# ELAVL1 (ELAV-like protein), Felis catus

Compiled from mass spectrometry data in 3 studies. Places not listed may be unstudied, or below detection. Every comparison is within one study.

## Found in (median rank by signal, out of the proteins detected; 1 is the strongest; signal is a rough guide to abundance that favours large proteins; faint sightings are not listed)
oocytes — no. 1000 of 3200 (1 study)
renal medulla — no. 1100 of 2400 (1 study)
brain — no. 840 of 1300 (1 study)
renal cortex — no. 1300 of 2600 (1 study)